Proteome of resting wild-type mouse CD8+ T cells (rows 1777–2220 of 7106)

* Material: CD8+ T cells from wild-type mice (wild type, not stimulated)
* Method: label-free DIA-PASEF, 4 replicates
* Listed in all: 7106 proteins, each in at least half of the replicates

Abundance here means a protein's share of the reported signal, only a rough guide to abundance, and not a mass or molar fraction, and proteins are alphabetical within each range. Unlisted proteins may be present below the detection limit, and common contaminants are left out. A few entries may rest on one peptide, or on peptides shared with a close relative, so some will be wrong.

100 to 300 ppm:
gene_name	description
Aars1	Alanine--tRNA ligase, cytoplasmic
Ankfy1	Rabankyrin-5
Cdkn2aip	CDKN2A-interacting protein
Derpc	Decreased expression in renal and prostate cancer protein
Dhcr7	7-dehydrocholesterol reductase
Dhrs7b	Dehydrogenase/reductase SDR family member 7B
Exosc8	Exosome complex component RRP43
Fam3c	FAM3 metabolism regulating signaling molecule C
Glb1	Beta-galactosidase
Gsdmd	Gasdermin-D
Hibch	3-hydroxyisobutyryl-CoA hydrolase, mitochondrial
Ikbkb	IkappaB kinase
Ipo7	Importin-7
Itprip	Inositol 1,4,5-trisphosphate receptor-interacting protein
Jpt1	Jupiter microtubule associated homolog 1
Lipa	Lysosomal acid lipase/cholesteryl ester hydrolase
Lsm12	Protein LSM12
Mmtag2	Multiple myeloma tumor-associated protein 2 homolog
Msh2	DNA mismatch repair protein Msh2
mt-Nd3	NADH-ubiquinone oxidoreductase chain 3
Mta1	Metastasis associated 1
Myh1	Myosin-1
Oard1	ADP-ribose glycohydrolase OARD1
Ociad1	OCIA domain-containing protein 1
Plin3	Perilipin-3
Ppp4r2	Serine/threonine-protein phosphatase 4 regulatory subunit 2
Rfc1	Replication factor C subunit 1
Rhoh	Rho-related GTP-binding protein RhoH
Ripk3	Receptor-interacting serine/threonine-protein kinase 3
Rnaset2a/Rnaset2b	Ribonuclease T2-A
Traf3ip3	TRAF3 interacting protein 3
Trbc1	T cell receptor beta, constant region 1
Txndc17	Thioredoxin domain-containing protein 17
Utrn	Utrophin
Vps4b	Vacuolar protein sorting-associated protein 4B
Wbp2	WW domain-binding protein 2
Wtap	Pre-mRNA-splicing regulator WTAP
Zfp729a	Zinc finger protein 729a

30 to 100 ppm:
gene	name
Abcb7	Iron-sulfur clusters transporter ABCB7, mitochondrial
Abhd14b	Abhydrolase domain containing 14b
Abi3	ABI gene family member 3
Abraxas2	BRISC complex subunit Abraxas 2
Acat2	Acetyl-CoA acetyltransferase, cytosolic
Acbd3	Golgi resident protein GCP60
Acp5	Tartrate-resistant acid phosphatase type 5
Adnp	Activity-dependent neuroprotector homeobox protein
Adpgk	ADP-dependent glucokinase
Afg2a	ATPase family gene 2 protein homolog A
Agk	Acylglycerol kinase, mitochondrial
Akap13	A kinase (PRKA) anchor protein 13
Akna	Microtubule organization protein AKNA
Akr7a2	Aflatoxin B1 aldehyde reductase member 2
Akt2	RAC-beta serine/threonine-protein kinase
Aldh1b1	Aldehyde dehydrogenase X, mitochondrial
Aldh3a2	Aldehyde dehydrogenase family 3 member A2
Alg5	Dolichyl-phosphate beta-glucosyltransferase
Anxa2	Annexin A2
Ap1g1	AP-1 complex subunit gamma-1
Ap1s1	AP-1 complex subunit sigma-1A
Ap1s2	AP complex subunit sigma
Ap2a1	AP-2 complex subunit alpha-1
Ap2a2	AP-2 complex subunit alpha-2
Ap3d1	AP-3 complex subunit delta-1
Apobec3	DNA dC->dU-editing enzyme APOBEC-3
Aqr	RNA helicase aquarius
Arfgap2	ADP-ribosylation factor GTPase-activating protein 2
Arhgap30	Rho GTPase activating protein 30
Arl6ip6	ADP-ribosylation factor-like protein 6-interacting protein 6
Arl8b	ADP-ribosylation factor-like protein 8B
Armc10	Armadillo repeat-containing protein 10
Armc8	Armadillo repeat-containing protein 8
Ash2l	Set1/Ash2 histone methyltransferase complex subunit ASH2
Asrgl1	Isoaspartyl peptidase/L-asparaginase
Atad1	Outer mitochondrial transmembrane helix translocase
Atp2a2	Sarcoplasmic/endoplasmic reticulum calcium ATPase 2
Atp6v1g1	V-type proton ATPase subunit G 1
Atrx	Transcriptional regulator ATRX
Babam1	BRISC and BRCA1-A complex member 1
Bcap29	B-cell receptor-associated protein 29
Bccip	BRCA2 and CDKN1A-interacting protein
Bcl11b	B-cell lymphoma/leukemia 11B
Bms1	BMS1 homolog, ribosome assembly protein (Yeast)
Bola1	BolA-like protein 1
Brcc3	Lys-63-specific deubiquitinase BRCC36
Bysl	Bystin
Ca1	Carbonic anhydrase 1
Cab39	Calcium-binding protein 39
Casp6	Caspase-6
Casq1	Calsequestrin-1
Cc2d1b	Coiled-coil and C2 domain-containing protein 1B
Ccdc124	Coiled-coil domain-containing protein 124
Ccdc47	PAT complex subunit CCDC47
Ccdc86	Coiled-coil domain-containing protein 86
Cd2bp2	CD2 antigen cytoplasmic tail-binding protein 2
Cdk11b	Cyclin-dependent kinase 11B
Cds2	Phosphatidate cytidylyltransferase 2
Celf1	CUGBP Elav-like family member 1
Cetn2	Centrin-2
Chmp2a	Charged multivesicular body protein 2a
Chmp3	Charged multivesicular body protein 3
Ciao1	Probable cytosolic iron-sulfur protein assembly protein CIAO1
Ckap5	Cytoskeleton-associated protein 5
Clns1a	Methylosome subunit pICln
Clpp	ATP-dependent Clp protease proteolytic subunit, mitochondrial
Cltb	Clathrin light chain B
Cmc1	COX assembly mitochondrial protein homolog
Cops2	COP9 signalosome complex subunit 2
Cops7b	COP9 signalosome complex subunit 7b
Cpt1a	Carnitine O-palmitoyltransferase 1, liver isoform
Csnk2a2	Casein kinase II subunit alpha'
Ctss	Cathepsin S
Cul1	Cullin-1
Cul3	Cullin-3
Cul4b	Cullin-4B
Cul5	Cullin 5
Dap	Death-associated protein 1
Dcaf8	DDB1- and CUL4-associated factor 8
Dctn5	Dynactin subunit 5
Dcun1d1	DCN1-like protein 1
Ddx42	ATP-dependent RNA helicase DDX42
Dennd2d	DENN/MADD domain containing 2D
Dhx36	ATP-dependent DNA/RNA helicase DHX36
Dlat	Dihydrolipoyllysine-residue acetyltransferase component of pyruvate dehydrogenase complex, mitochondrial
Dnm1l	Dynamin-1-like protein
Dock11	Dedicator of cytokinesis protein 11
Dpm1	Dolichol-phosphate mannosyltransferase subunit 1
Dus3l	tRNA-dihydrouridine(47) synthase
Dync1i2	Cytoplasmic dynein 1 intermediate chain 2
Eci2	Enoyl-CoA delta isomerase 2
Eed	Embryonic ectoderm development
Egln1	Egl nine homolog 1
Eif1a	Eukaryotic translation initiation factor 1A
Eif2b1	Translation initiation factor eIF2B subunit alpha
Eif4g2	Eukaryotic translation initiation factor 4 gamma 2
Eipr1	EARP and GARP complex-interacting protein 1
Emc10	ER membrane protein complex subunit 10
Emc2	ER membrane protein complex subunit 2
Eml4	Echinoderm microtubule associated protein like 4
Ermp1	Endoplasmic reticulum metallopeptidase 1
Erp29	Endoplasmic reticulum resident protein 29
Exosc10	Exosome complex component 10
Exosc3	Exosome complex component RRP40
Faim	Fas apoptotic inhibitory molecule 1
FAM120A	Constitutive coactivator of PPAR-gamma-like protein 1
Fam32a	Protein FAM32A
Fam76b	Protein FAM76B
Fgfr1op2	FGFR1 oncogene partner 2 homolog
Fkbp15	FK506-binding protein 15
Fkbp8	Peptidyl-prolyl cis-trans isomerase FKBP8
Flii	Protein flightless-1 homolog
Ftsj3	pre-rRNA 2'-O-ribose RNA methyltransferase FTSJ3
Fubp3	Far upstream element (FUSE) binding protein 3
Fyn	Tyrosine-protein kinase Fyn
G3bp2	Ras GTPase-activating protein-binding protein 2
Gabarap	Gamma-aminobutyric acid receptor-associated protein
Gabpa	GA-binding protein alpha chain
Get3	ATPase GET3
Glrx	Glutaredoxin-1
Gmfb	Glia maturation factor beta
Gmppa	Mannose-1-phosphate guanylyltransferase regulatory subunit alpha
Gmppb	Mannose-1-phosphate guanylyltransferase catalytic subunit beta
Gnas	Guanine nucleotide-binding protein G(s) subunit alpha isoforms XLas
Gnl2	Nucleolar GTP-binding protein 2
Gnpda1	Glucosamine-6-phosphate deaminase 1
Gns	N-acetylglucosamine-6-sulfatase
Gopc	Golgi-associated PDZ and coiled-coil motif-containing protein
Gosr2	Golgi SNAP receptor complex member 2
Gsto1	Glutathione S-transferase omega-1
Gtf2a2	Transcription initiation factor IIA subunit 2
Gtf2f1	General transcription factor IIF subunit 1
Guk1	Guanylate kinase
Gusb	Beta-glucuronidase
Gyg1	Glycogenin-1
Hagh	Hydroxyacylglutathione hydrolase, mitochondrial
Hexa	Beta-hexosaminidase subunit alpha
Hnrnph3	Heterogeneous nuclear ribonucleoprotein H3
Htatsf1	17S U2 SnRNP complex component HTATSF1
Htra2	Serine protease HTRA2, mitochondrial
Hus1	Checkpoint protein HUS1
Huwe1	E3 ubiquitin-protein ligase HUWE1
Hvcn1	Voltage-gated hydrogen channel 1
Iars1	Isoleucine--tRNA ligase, cytoplasmic
Ide	Insulin degrading enzyme
Ifi206	Interferon activated gene 206
Il4i1	L-amino-acid oxidase
Ilk	Scaffold protein ILK
Ilvbl	2-hydroxyacyl-CoA lyase 2
Imp4	U3 small nucleolar ribonucleoprotein protein IMP4
Impdh1	Inosine-5'-monophosphate dehydrogenase 1
Ing5	Inhibitor of growth protein 5
Inpp5b	Type II inositol 1,4,5-trisphosphate 5-phosphatase
Ints10	Integrator complex subunit 10
Ints3	Integrator complex subunit 3
Ipo4	Importin-4
Iqgap2	Ras GTPase-activating-like protein IQGAP2
Irf2bp2	Interferon regulatory factor 2-binding protein 2
Isy1	Pre-mRNA-splicing factor ISY1 homolog
Itpa	Inosine triphosphate pyrophosphatase
Itpr3	Inositol 1,4,5-trisphosphate-gated calcium channel ITPR3
Iws1	Protein IWS1 homolog
Jagn1	Protein jagunal homolog 1
Jak1	Tyrosine-protein kinase
Khdc4	KH homology domain-containing protein 4
Kif5b	Kinesin-1 heavy chain
Klf13	Krueppel-like factor 13
Krr1	KRR1 small subunit processome component homolog
Lactb2	Endoribonuclease LACTB2
Lage3	EKC/KEOPS complex subunit Lage3
Lamtor3	Ragulator complex protein LAMTOR3
Lars1	Leucine--tRNA ligase, cytoplasmic
Mad1l1	Mitotic spindle assembly checkpoint protein MAD1
Mad2l1	Mitotic spindle assembly checkpoint protein MAD2A
Magt1	Dolichyl-diphosphooligosaccharide--protein glycosyltransferase subunit MAGT1
Mavs	Mitochondrial antiviral-signaling protein
Max	Protein max
Mboat7	Membrane-bound acylglycerophosphatidylinositol O-acyltransferase MBOAT7
Mcmbp	Mini-chromosome maintenance complex-binding protein
Mdc1	Mediator of DNA damage checkpoint protein 1
Memo1	Protein MEMO1
Metap2	Methionine aminopeptidase 2
Mob2	MOB kinase activator 2
Mob4	MOB-like protein phocein
Mocs3	Adenylyltransferase and sulfurtransferase MOCS3
Mpc2	Mitochondrial pyruvate carrier 2
Mpz	Myelin protein P0
Mrpl23	Large ribosomal subunit protein uL23m
Mrpl51	Large ribosomal subunit protein mL51
Mrpl9	Large ribosomal subunit protein bL9m
Ms4a4b	Chandra protein
Msh6	DNA mismatch repair protein Msh6
Msra	Mitochondrial peptide methionine sulfoxide reductase
Mtdh	Protein LYRIC
Mtnd1	NADH-ubiquinone oxidoreductase chain 1
Mycbp	c-Myc-binding protein
Myl9	Myosin regulatory light polypeptide 9
Nampt	Nicotinamide phosphoribosyltransferase
Nap1l1	Nucleosome assembly protein 1-like 1
Naxd	ATP-dependent (S)-NAD(P)H-hydrate dehydratase
Ncbp2	Nuclear cap-binding protein subunit 2
Ncbp3	Nuclear cap-binding protein subunit 3
Nceh1	Neutral cholesterol ester hydrolase 1
Ncoa5	Nuclear receptor coactivator 5
Ndufa11	NADH dehydrogenase [ubiquinone] 1 alpha subcomplex subunit 11
Ndufb1	NADH dehydrogenase [ubiquinone] 1 beta subcomplex subunit 1
Ndufv2	NADH dehydrogenase [ubiquinone] flavoprotein 2, mitochondrial
Ndufv3	NADH dehydrogenase [ubiquinone] flavoprotein 3, mitochondrial
Nelfa	Negative elongation factor A
Nelfb	Negative elongation factor B
Nfyb	Nuclear transcription factor Y subunit beta
Ngdn	Neuroguidin
Nip7	60S ribosome subunit biogenesis protein NIP7 homolog
Nit2	Omega-amidase NIT2
Nle1	Notchless protein homolog 1
Nmi	N-myc-interactor
Nol10	Nucleolar protein 10
Nol11	Nucleolar protein 11
Nop14	Nucleolar protein 14
Nop9	Nucleolar protein 9
Nploc4	Nuclear protein localization protein 4 homolog
Nrm	Nurim
Nsa2	Ribosome biogenesis protein NSA2 homolog
Nt5c3a	Cytosolic 5'-nucleotidase 3A
Nt5dc1	5'-nucleotidase domain-containing protein 1
Nudcd2	NudC domain-containing protein 2
Nudt16	U8 snoRNA-decapping enzyme
Nup107	Nuclear pore complex protein Nup107
Nup133	Nuclear pore complex protein Nup133
Nup160	Nuclear pore complex protein Nup160
Nup62	Nuclear pore glycoprotein p62
Nup88	Nuclear pore complex protein Nup88
Oasl1	2'-5'-oligoadenylate synthase-like protein 1
Ogfr	Opioid growth factor receptor
Ogt	UDP-N-acetylglucosamine--peptide N-acetylglucosaminyltransferase 110 kDa subunit
Osgep	tRNA N6-adenosine threonylcarbamoyltransferase
Otulinl	Inactive ubiquitin thioesterase OTULINL
Pacsin1	Protein kinase C and casein kinase substrate in neurons protein 1
Padi2	Protein-arginine deiminase type-2
Pbrm1	Polybromo 1
Pcca	Propionyl-CoA carboxylase alpha chain, mitochondrial
Pcid2	PCI domain-containing protein 2
Pcif1	mRNA (2'-O-methyladenosine-N(6)-)-methyltransferase
Pdlim5	PDZ and LIM domain protein 5
Pfdn4	Prefoldin subunit 4
Pgam5	Serine/threonine-protein phosphatase PGAM5, mitochondrial
Pgp	Glycerol-3-phosphate phosphatase
Phka2	Phosphorylase b kinase regulatory subunit alpha, liver isoform
Pitrm1	Presequence protease, mitochondrial
Pkn1	Serine/threonine-protein kinase N1
Plcg1	1-phosphatidylinositol 4,5-bisphosphate phosphodiesterase gamma-1
Plgrkt	Plasminogen receptor (KT)
Pmpca	Mitochondrial-processing peptidase subunit alpha
Pno1	RNA-binding protein PNO1
Pnpo	Pyridoxine-5'-phosphate oxidase
Pnpt1	Polyribonucleotide nucleotidyltransferase 1, mitochondrial
Polb	DNA polymerase beta
Polr2g	DNA-directed RNA polymerase II subunit RPB7
Polr2l	DNA-directed RNA polymerases I, II, and III subunit RPABC5
Pom121	Nuclear envelope pore membrane protein POM 121
Ppbp	Chemokine subfamily B Cys-X-Cys
Ppie	Peptidyl-prolyl cis-trans isomerase E
Ppih	Peptidyl-prolyl cis-trans isomerase
Ppp1cb	Serine/threonine-protein phosphatase PP1-beta catalytic subunit
Ppp1cc	Serine/threonine-protein phosphatase
Ppp1r11	E3 ubiquitin-protein ligase PPP1R11
Ppp1r9b	Neurabin-2
Ppp2cb	Serine/threonine-protein phosphatase 2A catalytic subunit beta isoform
Ppp3ca	Protein phosphatase 3 catalytic subunit alpha
Ppp4c	Serine/threonine-protein phosphatase 4 catalytic subunit
Preb	Guanine nucleotide-exchange factor SEC12
Prkaa1	5'-AMP-activated protein kinase catalytic subunit alpha-1
Prkag1	5'-AMP-activated protein kinase subunit gamma-1
Prkar2a	Protein kinase, cAMP dependent regulatory, type II alpha
Prmt5	Protein arginine N-methyltransferase 5
Psmb7	Proteasome subunit beta type-7
Psmg2	Proteasome assembly chaperone 2
Ptms	Parathymosin
Ptpn11	Tyrosine-protein phosphatase non-receptor type 11
Ptpn18	Protein tyrosine phosphatase, non-receptor type 18
Ptpn2	Tyrosine-protein phosphatase non-receptor type 2
Pura	Transcriptional activator protein Pur-alpha
Q8VE95	UPF0598 protein C8orf82 homolog
Qtrt1	Queuine tRNA-ribosyltransferase catalytic subunit 1
R3hdm1	R3H domain containing 1
Rab4b	Ras-related protein Rab-4B
Rab5a	Ras-related protein Rab-5A
Rab5b	Ras-related protein Rab-5B
Rab8b	Ras-related protein Rab-8B
Rad50	RAD50 double strand break repair protein
Ramac	RNA guanine-N7 methyltransferase activating subunit
Rars2	Probable arginine--tRNA ligase, mitochondrial
Rasa3	Ras GTPase-activating protein 3
Rasal3	RAS protein activator like-3
Rbbp5	Retinoblastoma-binding protein 5
Rbm15	RNA-binding protein 15
Rbm28	RNA-binding protein 28
Rcl1	RNA 3'-terminal phosphate cyclase-like protein
Rfc2	Replication factor C subunit 2
Ric8a	Chaperone Ric-8A
Rnaseh2b	Ribonuclease H2 subunit B
Rnf113a2	Ring finger protein 113A2
Rngtt	mRNA-capping enzyme
Rock1	Rho-associated protein kinase 1
Rpl7l1	Large ribosomal subunit protein uL30-like 1
Rpp30	Ribonuclease P protein subunit p30
Rps19bp1	Active regulator of SIRT1
Rraga	Ras-related GTP-binding protein A
Rrbp1	Ribosome-binding protein 1
Rrp1	Ribosomal RNA processing protein 1 homolog A
Rrs1	Ribosome biogenesis regulatory protein homolog
Rsu1	Ras suppressor protein 1
Scaf4	SR-related and CTD-associated factor 4
Scaf8	SR-related and CTD-associated factor 8
Sec23a	Protein transport protein Sec23A
Sec23ip	Sec23 interacting protein
Selenot	Thioredoxin reductase-like selenoprotein T
Senp1	Sentrin-specific protease 1
Senp7	Sentrin-specific protease 7
Sgta	Small glutamine-rich tetratricopeptide repeat-containing protein alpha
Sidt1	SID1 transmembrane family member 1
Sirt7	NAD-dependent protein deacetylase sirtuin-7
Sit1	Signaling threshold-regulating transmembrane adapter 1
Skap1	Src kinase-associated phosphoprotein 1
Skic8	Superkiller complex protein 8
Slc25a1	Tricarboxylate transport protein, mitochondrial
Slc35f6	Solute carrier family 35 member F6
Slc3a2	Amino acid transporter heavy chain SLC3A2
Slu7	Pre-mRNA-splicing factor SLU7
Smarca2	SWI/SNF related, matrix associated, actin dependent regulator of chromatin, subfamily a, member 2
Smc5	Structural maintenance of chromosomes protein 5
Smndc1	Survival of motor neuron-related-splicing factor 30
Sms	Spermine synthase
Snx5	Sorting nexin-5
Sp1	Transcription factor Sp1
Spag7	Sperm-associated antigen 7
Sra1	Steroid receptor RNA activator 1
Stag1	Cohesin subunit SA-1
Stat5b	Signal transducer and activator of transcription 5B
Stt3b	Dolichyl-diphosphooligosaccharide--protein glycosyltransferase subunit STT3B
Supt6h	Transcription elongation factor SPT6
Surf2	Surfeit locus protein 2
Surf4	Surfeit locus protein 4
Surf6	Surfeit locus protein 6
Synj2bp	Synaptojanin-2-binding protein
Taf12	Transcription initiation factor TFIID subunit 12
Tapbpl	Tapasin-related protein
Tatdn1	Deoxyribonuclease TATDN1
Tbc1d15	TBC1 domain family member 15
Tbcd	Tubulin-specific chaperone D
Them6	Protein THEM6
Thoc1	THO complex subunit 1
Thoc2	THO complex subunit 2
Timm44	Mitochondrial import inner membrane translocase subunit TIM44
Tle3	Transducin-like enhancer protein 3
Tm9sf3	Transmembrane 9 superfamily member 3
Tmx4	Thioredoxin-related transmembrane protein 4
Tnfaip8l2	Tumor necrosis factor alpha-induced protein 8-like protein 2
Tram1	Translocating chain-associated membrane protein 1
Trav14-2	T cell receptor alpha variable 14-3
Trim33	E3 ubiquitin-protein ligase TRIM33
Trip12	E3 ubiquitin-protein ligase
Trmt10c	tRNA methyltransferase 10 homolog C
Trmt6	tRNA (adenine(58)-N(1))-methyltransferase non-catalytic subunit TRM6
Trmt61a	tRNA (adenine(58)-N(1))-methyltransferase catalytic subunit TRMT61A
Trp53rka	non-specific serine/threonine protein kinase
Tsc22d4	TSC22 domain family protein 4
Tsr2	Pre-rRNA-processing protein TSR2 homolog
Txndc12	Thioredoxin domain-containing protein 12
Uba3	NEDD8-activating enzyme E1 catalytic subunit
Ubash3a	Ubiquitin-associated and SH3 domain-containing protein A
Ube2d1	Ubiquitin-conjugating enzyme E2 D1
Ube2h	Ubiquitin-conjugating enzyme E2 H
Ube2k	Ubiquitin-conjugating enzyme E2 K
Ubqln1	Ubiquilin-1
Ubxn2b	UBX domain-containing protein 2B
Uqcrh	Cytochrome b-c1 complex subunit 6, mitochondrial
Usp24	Ubiquitin carboxyl-terminal hydrolase 24
Usp3	Ubiquitin carboxyl-terminal hydrolase 3
Usp8	Ubiquitin carboxyl-terminal hydrolase 8
Usp9x	Ubiquitin carboxyl-terminal hydrolase 9X
Utp14a	U3 small nucleolar RNA-associated protein 14 homolog A
Utp15	U3 small nucleolar RNA-associated protein 15 homolog
Utp20	UTP20 small subunit processome component
Utp23	rRNA-processing protein UTP23 homolog
Utp6	U3 small nucleolar RNA-associated protein 6 homolog
Vac14	Protein VAC14 homolog
Vamp3	Vesicle-associated membrane protein 3
Vta1	Vacuolar protein sorting-associated protein VTA1 homolog
Wdr18	WD repeat-containing protein 18
Wdr3	WD repeat-containing protein 3
Wdr55	WD repeat-containing protein 55
Wdr89	WD repeat-containing protein 89
Xpnpep1	X-prolyl aminopeptidase (aminopeptidase P) 1, soluble
Xpo5	Exportin-5
Ykt6	Synaptobrevin homolog YKT6
Ythdc1	YTH domain-containing protein 1
Zbtb8os	Protein archease
Zc3h11a	Zinc finger CCCH domain-containing protein 11A
Zc3h14	Zinc finger CCCH domain-containing protein 14
Zc3h4	Zinc finger CCCH domain-containing protein 4
Zc3hc1	Zinc finger C3HC-type protein 1
Zcchc8	Zinc finger CCHC domain-containing protein 8
Zmpste24	CAAX prenyl protease 1 homolog
Znf622	Cytoplasmic 60S subunit biogenesis factor ZNF622
Znf865	Zinc finger protein 865